# Protein-L-isoaspartate O-methyltransferase (pcm-1), Caenorhabditis elegans

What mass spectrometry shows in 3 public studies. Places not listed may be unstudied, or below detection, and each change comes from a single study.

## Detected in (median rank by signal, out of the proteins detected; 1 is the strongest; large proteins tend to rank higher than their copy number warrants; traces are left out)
dauer larva  #2100 of 3100 (1 study)
whole animal  #2900 of 4300 (1 study)

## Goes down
whole daf-2(e1370) mutant Caenorhabditis elegans larvae; L3 larvae (exiting dauer) vs dauer larvae: quantified only in dauer (n=3)
insoluble fraction of lysate from non-synchronized hsp-17 deletion Caenorhabditis elegans heated at 37 °C; added Sip1 vs no added chaperone: 1.8-fold (n=4)